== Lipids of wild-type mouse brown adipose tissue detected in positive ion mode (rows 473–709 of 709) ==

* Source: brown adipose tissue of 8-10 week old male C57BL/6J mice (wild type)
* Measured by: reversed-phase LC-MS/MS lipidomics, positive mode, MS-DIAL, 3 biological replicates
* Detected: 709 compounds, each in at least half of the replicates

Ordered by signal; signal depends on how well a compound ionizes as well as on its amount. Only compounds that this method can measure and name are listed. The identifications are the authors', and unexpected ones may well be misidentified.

* TG 14:0_14:0_17:0
* TG 16:1_20:5_22:6
* SM 41:1;O3
* DG 15:0_18:2
* TG O-18:0_18:1_18:1
* CAR 16:1
* PE 36:6
* PS 40:6
* SM 36:2;O2
* PE 40:4
* PE 38:2
* PE 40:9
* TG 15:0_15:0_17:0
* PI 38:6
* TG O-18:0_16:0_18:1
* TG 19:0_18:1_22:1
* LPC 20:1
* DG 18:2_22:5
* DG 16:2_18:2
* DG 12:0_16:0
* SM 34:1;O3
* DG 17:1_18:2
* CE 18:1
* PI 37:4
* SM 44:2;O2
* PE P-14:0/22:6
* LPE 20:5
* TG 18:2_18:2_26:2
* SM 44:1;O2
* TG 18:1_20:1_24:5
* TG 13:0_17:1_19:1
* TG 16:0_18:0_22:0
* DG 16:0_19:0
* LPE 16:1
* PE 41:6
* PC 42:7
* PE 34:0
* TG 22:1_18:2_22:5
* TG O-14:1_18:1_18:1
* PE 40:8
* TG 13:0_14:0_16:0
* CAR 20:4
* DG 16:0_20:4
* TG O-18:1_14:0_16:0
* HexCer 18:1;O2/22:0
* DG 24:0_18:1
* PC 37:2
* LPC O-16:0
* TG 16:0_20:0_22:1
* PC O-36:2
* HexCer 18:1;O2/20:0;O
* SM 41:0;O2
* PC O-37:7
* TG 11:0_16:0_22:6
* TG 18:2_18:2_22:2
* PI 34:1
* CL 36:4_40:8
* HexCer 18:1;O2/25:0;O
* PI 40:5
* DG O-16:1/22:6
* CL 76:12
* NAE 17:1
* PE P-20:0/20:4
* CL 36:4_36:5
* TG 16:0_24:0_18:1
* DG 17:0_18:1
* HexCer 18:0;O2/22:0;O
* CL 36:4_38:3
* LPC 20:2
* PC 28:0
* TG O-22:1_16:0_16:0
* PC 40:3
* TG 20:1_18:2_24:6
* PE 38:1
* DG 18:0_20:5
* PC 39:4
* PS 38:5
* PC 41:7
* PE 39:4
* PE P-20:0/18:2
* TG 18:1_21:1_18:2
* TG O-16:1_16:0_16:0
* TG 20:1_24:1_18:2
* LPC 20:0
* PS 34:2
* PS 42:10
* CAR 18:3
* Cer 18:1;O2/24:2
* PE 16:0_16:0
* TG 20:0_20:0_18:1
* PE 22:0_18:1
* CL 34:2_34:3
* DG 18:0_22:5
* SM 18:2;O2/23:0
* DG 19:1_18:2
* DG 16:0_22:0
* TG O-20:1_18:1_18:1
* PE 37:2
* PE P-18:0/22:4
* CAR 14:0
* TG O-20:2_18:1_18:1
* PE 38:7
* CL 36:3_38:4
* PC O-32:1
* PE 36:1
* LPE 22:5
* BMP 18:1_22:6
* PE P-18:0/20:3
* PE P-16:0/16:1
* SM 40:0;O2
* TG 8:0_16:0_16:0
* PE O-38:4
* DG 14:0_22:6
* TG 18:1_24:1_22:6
* TG 16:0_21:0_20:1
* TG 16:0_18:0_21:0
* TG 19:1_24:1_18:2
* HexCer 18:1;O2/24:1;O
* TG 11:0_14:0_16:0
* Cer 18:1;O2/18:0
* PC 38:7
* TG O-20:0_16:0_16:0
* PC 42:10
* PE 36:5
* PC O-40:5
* DG 16:0_17:0
* TG 14:0_14:0_16:0
* PC O-40:11
* NAE 17:0
* DG 16:0_24:0
* TG 16:0_24:0_20:1
* PE 17:1_18:2
* DG O-16:0/22:6
* TG 23:0_18:1_18:1
* PS 39:6
* TG 16:0_16:0_18:2
* SM 34:0;O3
* PE O-36:4
* PI 36:5
* PS 41:6
* TG 16:0_18:2_30:6
* PE P-20:0/20:5
* PE P-18:0/16:0
* PE 14:0_18:2
* SM 32:1;O2
* TG 23:0_18:1_20:1
* Cer 18:0;O2/22:0
* LPC 18:3
* TG 25:0_18:1_18:2
* PE 42:8
* PI 39:4
* CE 18:2
* TG O-20:0_18:1_18:1
* CAR 20:0
* CE 18:0
* TG 18:1_24:1_22:5
* PS 40:8
* PC O-34:1
* TG 18:0_18:1_26:1
* PC 29:0
* TG 18:1_22:1_22:1
* PG 32:0
* TG 16:0_26:0_18:1
* TG 24:1_18:2_20:2
* TG O-22:1_16:0_18:1
* PE O-38:6
* TG 19:1_20:1_22:1
* PE P-14:0/20:4
* CE 20:1
* DG 16:1_22:6
* PE 34:1
* TG 16:1_16:1_18:2
* TG 15:1_17:1_17:1
* TG 18:0_23:0_18:1
* LPC 17:1
* TG 22:1_24:1_18:2
* PC 43:9
* LPC 24:0
* PC 34:5
* DG O-16:1_16:0
* PC 32:3
* DG O-16:1_18:1
* PC 37:0
* PI 40:4
* TG 16:0_18:1_30:6
* SM 38:0;O2
* DG O-18:1_16:0
* PS 44:11
* PI 32:2
* PE 44:7
* DG 18:2_20:5
* BMP 22:6_22:6
* PE 34:3
* LPE 20:1
* SM 42:3;O3
* LPE O-18:3
* DG O-16:1_18:2
* HexCer 18:1;O2/24:2
* CL 30:1_36:4
* PC 42:3
* TG 15:0_15:0_15:0
* LPE O-20:1
* PC 42:6
* CL 32:1_34:2
* HexCer 40:0;O2
* CAR 20:1
* PE 42:6
* LPC 22:0
* PI 35:2
* TG 20:0_20:0_20:1
* PI 32:1
* TG 16:0_18:0_24:0
* PE 33:2
* PE O-38:3
* CAR 22:0
* CAR 16:3
* PE 30:0
* PI 40:7
* HexCer 18:1;O2/16:0
* TG O-22:1_18:1_18:1
* TG 18:1_18:2_30:5
* Cer 20:0;O2/18:0
* PE 40:3
* TG O-22:1_16:0_18:0
* PE O-32:3
* PI 38:2
* PC O-31:0
* CE 22:1
* CAR 14:1
* PC 31:2
* PE 34:4
* CAR 22:6
* CL 32:0_34:2
* PI 37:5
* TG 16:0_18:1_30:1
* TG 23:0_22:1_18:2
* CAR 10:0